THOC3 (THO complex 3), Gallus gallus [A0A1L1RJL0]

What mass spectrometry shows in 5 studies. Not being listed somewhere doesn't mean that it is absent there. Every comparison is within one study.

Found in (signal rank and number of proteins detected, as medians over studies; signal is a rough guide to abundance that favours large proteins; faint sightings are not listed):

* bursa of Fabricius (Gallus gallus with Reticuloendotheliosis virus)  #1200 of 5600 (1 study)
* DT40 cells  #2500 of 5100 (2 studies, 1500 to 3500)
* midbrain  #2900 of 5800 (1 study)

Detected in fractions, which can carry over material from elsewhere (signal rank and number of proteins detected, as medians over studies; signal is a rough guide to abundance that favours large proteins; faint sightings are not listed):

* DT40 cells, chromatin  #900 of 4200 (1 study)

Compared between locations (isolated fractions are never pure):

* migrasomes (collagen) vs cell body — Gallus gallus embryo cells — 2.6x lower (n=3)
* migrasomes (trypsin) vs cell body — Gallus gallus embryo cells — 2.8x lower (n=2)